DnaJ (Hsp40) homolog, subfamily C, member 6 (dnajc6), Danio rerio

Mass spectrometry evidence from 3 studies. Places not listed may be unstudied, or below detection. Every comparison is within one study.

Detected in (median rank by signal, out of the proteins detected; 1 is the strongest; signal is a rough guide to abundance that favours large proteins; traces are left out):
  larval trunk | #420 of 6800 (1 study)
  larva | #2900 of 6000 (1 study)
  embryo | #3500 of 7700 (1 study)